Proteins in interstitial fluid from mouse lungs carrying rat prostate adenocarcinoma metastases (1 to 214 of 1288)

Mice were injected with R3327-5'A cells, a rat prostate adenocarcinoma line from the Dunning R-3327 tumor system, and developed metastatic nodules in the lungs. Interstitial fluid was then isolated from these lungs. This fluid surrounds tumor and host cells and carries secreted and released proteins mixed with proteins from blood.

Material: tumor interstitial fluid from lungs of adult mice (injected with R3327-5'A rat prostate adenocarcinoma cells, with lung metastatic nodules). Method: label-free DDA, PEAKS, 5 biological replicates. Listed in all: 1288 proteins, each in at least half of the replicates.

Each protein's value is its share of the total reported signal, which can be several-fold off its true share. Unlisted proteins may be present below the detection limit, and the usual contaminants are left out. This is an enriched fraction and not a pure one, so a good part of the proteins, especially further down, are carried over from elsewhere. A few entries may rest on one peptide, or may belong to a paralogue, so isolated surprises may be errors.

| rank | gene name | protein name | amount (ppm) | known location |
| --- | --- | --- | --- | --- |
| 1 | Alb | Albumin | 420000 | secreted |
| 2 | Hba | Hemoglobin subunit alpha | 100000 |  |
| 3 | Hbb-b1 | Hemoglobin subunit beta-1 | 78000 |  |
| 4 | Tf | Serotransferrin | 69000 | secreted |
| 5 | Hbb-b2 | Hemoglobin subunit beta-2 | 21000 |  |
| 6 | Pzp | Pregnancy zone protein | 18000 | secreted |
| 7 | Serpina3k | Serine protease inhibitor A3K | 17000 | secreted |
| 8 | Prdx6 | Peroxiredoxin-6 | 12000 | cytoplasm and lysosome |
| 9 | Inmt | Indolethylamine N-methyltransferase | 11000 | cytoplasm |
| 10 | Aldh1a1 | Aldehyde dehydrogenase 1A1 | 9100 | cytoplasm and cytosol |
| 11 | C3 | Complement C3 | 8300 | secreted and cell surface |
| 12 | Apoa1 | Apolipoprotein A-I | 7500 | secreted |
| 13 | Hpx | Hemopexin | 7100 | secreted |
| 14 | Fasn | Fatty acid synthase | 7100 | cytoplasm and melanosome |
| 15 | Ttr | Transthyretin | 6900 | secreted |
| 16 | Gapdh | Glyceraldehyde-3-phosphate dehydrogenase | 6800 | cytoplasm and cytosol |
| 17 | Mug1 | Murinoglobulin-1 | 5400 | secreted |
| 18 | Ahsg | Alpha-2-HS-glycoprotein | 4300 | secreted |
| 19 | Dpysl2 | Dihydropyrimidinase-related protein 2 | 4000 | cytoplasm and cytosol |
| 20 | Serpina1b | Alpha-1-antitrypsin 1-2 | 3700 | secreted |
| 21 | Gc | Vitamin D-binding protein | 3700 | secreted |
| 22 | Pkm | Pyruvate kinase PKM | 3400 | cytoplasm and nucleus |
| 23 | Anxa5 | Annexin A5 | 3300 |  |
| 24 | Cbr2 | Carbonyl reductase [NADPH] 2 | 3100 | mitochondrion |
| 25 | Gsn | Gelsolin | 2800 | cytoplasm and cytoskeleton |
| 26 | Eef1a1 | Elongation factor 1-alpha 1 | 2800 | cytoplasm and nucleus |
| 27 | Myh9 | Myosin-9 | 2700 | cytoplasm and cytoskeleton |
| 28 | Prdx1 | Peroxiredoxin-1 | 2700 | cytoplasm |
| 29 | Cp | Ceruloplasmin | 2600 | secreted |
| 30 | Hsp90ab1 | Heat shock protein HSP 90-beta | 2500 | cytoplasm and melanosome |
| 31 | Ppia | Peptidyl-prolyl cis-trans isomerase A | 2300 | cytoplasm and secreted |
| 32 | Arhgdia | Rho GDP-dissociation inhibitor 1 | 2200 | cytoplasm |
| 33 | Cfl1 | Cofilin-1 | 2200 | nucleus and cytoplasm |
| 34 | Gstm1 | Glutathione S-transferase Mu 1 | 2100 | cytoplasm |
| 35 | Hspa8 | Heat shock cognate 71 kDa protein | 1900 | cytoplasm and melanosome |
| 36 | Ces1c | Carboxylesterase 1C | 1900 | endoplasmic reticulum |
| 37 | Vcl | Vinculin | 1800 | cell membrane and cell junction |
| 38 | Kng1 | Kininogen-1 | 1800 | secreted and extracellular space |
| 39 | Anxa3 | Annexin A3 | 1800 |  |
| 40 | Eef2 | Elongation factor 2 | 1700 | cytoplasm and nucleus |
| 41 | Aldoa | Fructose-bisphosphate aldolase A | 1700 | cytoplasm and myofibril |
| 42 | Eno1 | Alpha-enolase | 1600 | cytoplasm and cell membrane |
| 43 | Tkt | Transketolase | 1600 |  |
| 44 | Fgb | Fibrinogen beta chain | 1500 | secreted |
| 45 | Ywhaz | 14-3-3 protein zeta/delta | 1500 | cytoplasm and melanosome |
| 46 | Apoa4 | Apolipoprotein A-IV | 1500 | secreted |
| 47 | Pfn1 | Profilin-1 | 1500 | cytoplasm and cytoskeleton |
| 48 | Ywhae | 14-3-3 protein epsilon | 1400 | nucleus and cytoplasm |
| 49 | Plg | Plasminogen | 1300 | secreted |
| 50 | Tln1 | Talin-1 | 1300 | cell projection and ruffle membrane |
| 51 | Anxa1 | Annexin A1 | 1300 | nucleus and cytoplasm |
| 52 | Actc1 | Actin, alpha cardiac muscle 1 | 1300 | cytoplasm and cytoskeleton |
| 53 | Flna | Filamin-A | 1200 | cytoplasm and cell cortex |
| 54 | Selenbp1 | Methanethiol oxidase | 1200 | nucleus and cytoplasm |
| 55 | Ldha | L-lactate dehydrogenase A chain | 1200 | cytoplasm |
| 56 | Serpinc1 | Antithrombin-III | 1200 | secreted and extracellular space |
| 57 | Gstp1 | Glutathione S-transferase P 1 | 1200 | cytoplasm and mitochondrion |
| 58 | Fgg | Fibrinogen gamma chain | 1200 | secreted |
| 59 | Ca2 | Carbonic anhydrase 2 | 1200 | cytoplasm and cell membrane |
| 60 | Cap1 | Adenylyl cyclase-associated protein 1 | 1200 | cell membrane |
| 61 | Pgk1 | Phosphoglycerate kinase 1 | 1100 | cytoplasm and cytosol |
| 62 | Tpi1 | Triosephosphate isomerase | 1100 | cytoplasm |
| 63 | Acly | ATP-citrate synthase | 1100 | cytoplasm and cytosol |
| 64 | Tagln2 | Transgelin-2 | 1000 |  |
| 65 | C4b | Complement C4-B | 1000 | secreted and cell surface |
| 66 | Hsp90aa1 | Heat shock protein HSP 90-alpha | 1000 | nucleus and cytoplasm |
| 67 | Fth1 | Ferritin heavy chain | 1000 | cytoplasm and cytoplasmic vesicle |
| 68 | Iqgap1 | Ras GTPase-activating-like protein IQGAP1 | 1000 | cell membrane and nucleus |
| 69 | Sod1 | Superoxide dismutase [Cu-Zn] | 990 | cytoplasm and nucleus |
| 70 | Prdx2 | Peroxiredoxin-2 | 980 | cytoplasm |
| 71 | Idh1 | Isocitrate dehydrogenase [NADP] cytoplasmic | 960 | cytoplasm and cytosol |
| 72 | Vcp | Transitional endoplasmic reticulum ATPase | 950 | cytoplasm and cytosol |
| 73 | Dstn | Destrin | 940 |  |
| 74 | Wdr1 | WD repeat-containing protein 1 | 880 | cytoplasm and cytoskeleton |
| 75 | Tubb5 | Tubulin beta-5 chain | 880 | cytoplasm and cytoskeleton |
| 76 | Myl6 | Myosin light polypeptide 6 | 870 |  |
| 77 | Mdh1 | Malate dehydrogenase, cytoplasmic | 860 | cytoplasm and cytosol |
| 78 | Mug2 | Murinoglobulin-2 | 850 | secreted |
| 79 | Fga | Fibrinogen alpha chain | 830 | secreted |
| 80 | Gdi2 | Rab GDP dissociation inhibitor beta | 820 | cytoplasm and membrane |
| 81 | Pgam1 | Phosphoglycerate mutase 1 | 820 |  |
| 82 | Inhca | Inhibitor of carbonic anhydrase | 820 | secreted |
| 83 | Anxa6 | Annexin A6 | 810 | cytoplasm and melanosome |
| 84 | Gpi | Glucose-6-phosphate isomerase | 800 | cytoplasm and secreted |
| 85 | Ager | Advanced glycosylation end product-specific receptor | 790 | cell membrane and cell projection |
| 86 | Gsta3 | Glutathione S-transferase A3 | 770 | cytoplasm |
| 87 | Lcp1 | Plastin-2 | 740 | cytoplasm and cytoskeleton |
| 88 | Prdx5 | Peroxiredoxin-5, mitochondrial | 740 | mitochondrion and cytoplasm |
| 89 | Cfh | Complement factor H | 710 | secreted |
| 90 | Ckb | Creatine kinase B-type | 700 | cytoplasm and cytosol |
| 91 | Cfb | Complement factor B | 700 | secreted and cell surface |
| 92 | Uba1 | Ubiquitin-like modifier-activating enzyme 1 | 690 | cytoplasm and mitochondrion |
| 93 | Ftl1 | Ferritin light chain 1 | 680 | cytoplasm and cytoplasmic vesicle |
| 94 | Akr1b1 | Aldo-keto reductase family 1 member B1 | 660 | cytoplasm |
| 95 | Scgb1a1 | Uteroglobin | 650 | secreted |
| 96 | Serpinb6 | Serpin B6 | 650 | cytoplasm |
| 97 | Pebp1 | Phosphatidylethanolamine-binding protein 1 | 650 | cytoplasm |
| 98 | Fabp5 | Fatty acid-binding protein 5 | 640 | cytoplasm and nucleus |
| 99 | Dync1h1 | Cytoplasmic dynein 1 heavy chain 1 | 630 | cytoplasm and cytoskeleton |
| 100 | Gstm2 | Glutathione S-transferase Mu 2 | 630 | cytoplasm |
| 101 | Pgd | 6-phosphogluconate dehydrogenase, decarboxylating | 630 | cytoplasm |
| 102 | Prep | Prolyl endopeptidase | 630 | cytoplasm |
| 103 | F2 | Prothrombin | 600 |  |
| 104 | Actb | Actin, cytoplasmic 1 | 570 | cytoplasm and cytoskeleton |
| 105 | C5 | Complement C5 | 550 | secreted and target cell membrane |
| 106 | Hp | Haptoglobin | 550 | secreted |
| 107 | S100a4 | Protein S100-A4 | 520 | secreted and nucleus |
| 108 | Serpinf2 | Alpha-2-antiplasmin | 510 | secreted |
| 109 | Ehd2 | EH domain-containing protein 2 | 500 | cell membrane and membrane |
| 110 | Adh1 | Alcohol dehydrogenase 1 | 490 | cytoplasm |
| 111 | Msn | Moesin | 490 | cell membrane and cytoplasm |
| 112 | Nme2 | Nucleoside diphosphate kinase B | 490 | cytoplasm and cell projection |
| 113 | Cndp2 | Cytosolic non-specific dipeptidase | 470 | cytoplasm |
| 114 | Ldhb | L-lactate dehydrogenase B chain | 470 | cytoplasm and mitochondrion |
| 115 | Clic1 | Chloride intracellular channel protein 1 | 470 | nucleus and cytoplasm |
| 116 | Rnh1 | Ribonuclease inhibitor | 450 | cytoplasm and nucleus |
| 117 | Park7 | Parkinson disease protein 7 homolog | 440 | cell membrane and cytoplasm |
| 118 | Lgals1 | Galectin-1 | 430 | secreted and extracellular space |
| 119 | Gsta4 | Glutathione S-transferase A4 | 410 | cytoplasm |
| 120 | Glo1 | Lactoylglutathione lyase | 410 |  |
| 121 | Calm1 | Calmodulin-1 | 400 | cytoplasm and cytoskeleton |
| 122 | Ywhaq | 14-3-3 protein theta | 400 | cytoplasm |
| 123 | Eif4a1 | Eukaryotic initiation factor 4A-I | 400 | cytoplasm and perinuclear region |
| 124 | Itih4 | Inter alpha-trypsin inhibitor, heavy chain 4 | 400 | secreted |
| 125 | Tppp3 | Tubulin polymerization-promoting protein family member 3 | 390 | cytoplasm and cytoskeleton |
| 126 | Apoc3 | Apolipoprotein C-III | 380 | secreted |
| 127 | Xdh | Xanthine dehydrogenase/oxidase | 380 | cytoplasm and peroxisome |
| 128 | Pnp | Purine nucleoside phosphorylase | 380 | cytoplasm |
| 129 | Actr3 | Actin-related protein 3 | 380 | cytoplasm and cytoskeleton |
| 130 | Pls3 | Plastin-3 | 370 | cytoplasm |
| 131 | Taldo1 | Transaldolase | 370 | nucleus and cytoplasm |
| 132 | Mb | Myoglobin | 370 | cytoplasm and sarcoplasm |
| 133 | Samhd1 | Deoxynucleoside triphosphate triphosphohydrolase SAMHD1 | 370 | nucleus and chromosome |
| 134 | Chil3 | Chitinase-like protein 3 | 370 | secreted and rough endoplasmic reticulum lumen |
| 135 | Tpt1 | Translationally-controlled tumor protein | 360 | cytoplasm |
| 136 | Gsto1 | Glutathione S-transferase omega-1 | 360 | cytoplasm and cytosol |
| 137 | Atp6v1a | V-type proton ATPase catalytic subunit A | 360 | cytoplasm and cytosol |
| 138 | Sec14l2 | SEC14-like protein 2 | 350 | cytoplasm and nucleus |
| 139 | Gpx1 | Glutathione peroxidase 1 | 350 | cytoplasm and mitochondrion |
| 140 | Actg1 | Actin, cytoplasmic 2 | 340 | cytoplasm and cytoskeleton |
| 141 | Hspb1 | Heat shock protein beta-1 | 330 | cytoplasm and nucleus |
| 142 | Aldh2 | Aldehyde dehydrogenase, mitochondrial | 330 | mitochondrion |
| 143 | Ahcy | Adenosylhomocysteinase | 330 | cytoplasm and melanosome |
| 144 | Ca3 | Carbonic anhydrase 3 | 320 | cytoplasm |
| 145 | Anxa4 | Annexin A4 | 320 | zymogen granule membrane |
| 146 | Clic4 | Chloride intracellular channel protein 4 | 320 | cytoplasm and cytoskeleton |
| 147 | Atic | Bifunctional purine biosynthesis protein ATIC | 310 | cytoplasm and cytosol |
| 148 | Hint1 | Adenosine 5'-monophosphoramidase HINT1 | 310 | cytoplasm and nucleus |
| 149 | Acot7 | Cytosolic acyl coenzyme A thioester hydrolase | 310 | cytoplasm and cytosol |
| 150 | Hspa4 | Heat shock 70 kDa protein 4 | 310 | cytoplasm |
| 151 | Gdi1 | Rab GDP dissociation inhibitor alpha | 310 | cytoplasm and Golgi |
| 152 | Eif5a | Eukaryotic translation initiation factor 5A-1 | 300 | cytoplasm and nucleus |
| 153 | Mthfd1 | C-1-tetrahydrofolate synthase, cytoplasmic | 290 | cytoplasm |
| 154 | Itih2 | Inter-alpha-trypsin inhibitor heavy chain H2 | 290 | secreted |
| 155 | C8b | Complement component C8 beta chain | 290 | secreted and target cell membrane |
| 156 | Vat1 | Synaptic vesicle membrane protein VAT-1 homolog | 290 | cytoplasm and mitochondrion |
| 157 | C9 | Complement component C9 | 290 | secreted and target cell membrane |
| 158 | Eef1g | Elongation factor 1-gamma | 280 |  |
| 159 | Sh3bgrl | Adapter Sh3bgrl | 280 | cytoplasm and cytosol |
| 160 | Fetub | Fetuin-B | 280 | secreted |
| 161 | Cat | Catalase | 270 | peroxisome |
| 162 | Gyg1 | Glycogenin-1 | 270 | cytoplasm and nucleus |
| 163 | Esd | S-formylglutathione hydrolase | 270 | cytoplasm and cytoplasmic vesicle |
| 164 | Me1 | NADP-dependent malic enzyme | 270 | cytoplasm |
| 165 | Akr1a1 | Aldo-keto reductase family 1 member A1 | 270 | cytoplasm and cytosol |
| 166 | Ddt | D-dopachrome decarboxylase | 260 | cytoplasm |
| 167 | Ppp2r1a | Serine/threonine-protein phosphatase 2A 65 kDa regulatory subunit A alpha isoform | 260 | cytoplasm and nucleus |
| 168 | Tagln | Transgelin | 260 | cytoplasm |
| 169 | Ran | GTP-binding nuclear protein Ran | 250 | nucleus and cytoplasm |
| 170 | Arhgdib | Rho GDP-dissociation inhibitor 2 | 250 | cytoplasm and cytosol |
| 171 | Txn | Thioredoxin | 250 | nucleus and cytoplasm |
| 172 | Gstt1 | Glutathione S-transferase theta-1 | 240 | cytoplasm and nucleus |
| 173 | Ezr | Ezrin | 240 | apical cell membrane and cell projection |
| 174 | Psme2 | Proteasome activator complex subunit 2 | 240 |  |
| 175 | Ca1 | Carbonic anhydrase 1 | 240 | cytoplasm |
| 176 | Psma1 | Proteasome subunit alpha type-1 | 230 | cytoplasm and nucleus |
| 177 | Azgp1 | Zinc-alpha-2-glycoprotein | 230 | secreted |
| 178 | Hsp90b1 | Endoplasmin | 230 | endoplasmic reticulum and sarcoplasmic reticulum lumen |
| 179 | Cstb | Cystatin-B | 220 | cytoplasm |
| 180 | Igsf10 | Immunoglobulin superfamily member 10 | 220 | secreted |
| 181 | Ces1d | Carboxylesterase 1D | 220 | endoplasmic reticulum and cytoplasm |
| 182 | Actr2 | Actin-related protein 2 | 220 | cytoplasm and cytoskeleton |
| 183 | Wars1 | Tryptophan--tRNA ligase, cytoplasmic | 220 | cytoplasm |
| 184 | Csrp1 | Cysteine and glycine-rich protein 1 | 220 | nucleus |
| 185 | Got1 | Aspartate aminotransferase, cytoplasmic | 220 | cytoplasm |
| 186 | Glod4 | Glyoxalase domain-containing protein 4 | 220 | mitochondrion |
| 187 | Psme1 | Proteasome activator complex subunit 1 | 220 |  |
| 188 | Vps26a | Vacuolar protein sorting-associated protein 26A | 210 | cytoplasm and endosome membrane |
| 189 | Blvrb | Flavin reductase (NADPH) | 210 | cytoplasm |
| 190 | Capn2 | Calpain-2 catalytic subunit | 210 | cytoplasm and cell membrane |
| 191 | Adk | Adenosine kinase | 210 | nucleus and cytoplasm |
| 192 | Ywhah | 14-3-3 protein eta | 210 | cytoplasm |
| 193 | S100a11 | Protein S100-A11 | 210 | cytoplasm and nucleus |
| 194 | Pgm1 | Phosphoglucomutase-1 | 210 | cytoplasm |
| 195 | Cdc42 | Cell division control protein 42 homolog | 210 | cell membrane and midbody |
| 196 | Cpn2 | Carboxypeptidase N subunit 2 | 200 | secreted |
| 197 | Psma5 | Proteasome subunit alpha type-5 | 200 | cytoplasm and nucleus |
| 198 | Ywhab | 14-3-3 protein beta/alpha | 200 | cytoplasm and melanosome |
| 199 | Hrg | Histidine-rich glycoprotein | 200 | secreted |
| 200 | Adh5 | Alcohol dehydrogenase class-3 | 200 | cytoplasm |
| 201 | Hspa5 | Endoplasmic reticulum chaperone BiP | 200 | endoplasmic reticulum and melanosome |
| 202 | Fhl1 | Four and a half LIM domains protein 1 | 200 | cytoplasm and nucleus |
| 203 | Tubb4b | Tubulin beta-4B chain | 200 | cytoplasm and cytoskeleton |
| 204 | Stip1 | Stress-induced-phosphoprotein 1 | 200 | cytoplasm and nucleus |
| 205 | Pdia3 | Protein disulfide-isomerase A3 | 200 | endoplasmic reticulum and melanosome |
| 206 | Fkbp1a | Peptidyl-prolyl cis-trans isomerase FKBP1A | 200 | cytoplasm and cytosol |
| 207 | Nap1l1 | Nucleosome assembly protein 1-like 1 | 200 | nucleus and cytoplasm |
| 208 | Klkb1 | Plasma kallikrein | 200 | secreted |
| 209 | Usp5 | Ubiquitin carboxyl-terminal hydrolase 5 | 190 | cytoplasm and stress granule |
| 210 | Egfr | Epidermal growth factor receptor | 190 | cell membrane and endoplasmic reticulum |
| 211 | Itih1 | Inter-alpha-trypsin inhibitor heavy chain H1 | 190 | secreted |
| 212 | Cct3 | T-complex protein 1 subunit gamma | 190 | cytoplasm |
| 213 | Lta4h | Leukotriene A-4 hydrolase | 190 | cytoplasm |
| 214 | C8a | Complement component C8 alpha chain | 190 | secreted and target cell membrane |

Plasma proteins such as albumin, transferrin, complement C3 and hemopexin dominate, and hemoglobin is abundant, as expected for lung tissue. Proteins were matched only against mouse sequences, so proteins from the rat tumor cells appear under mouse names and are detected only through peptides the two species share. Host and tumor contributions to any row therefore cannot be separated.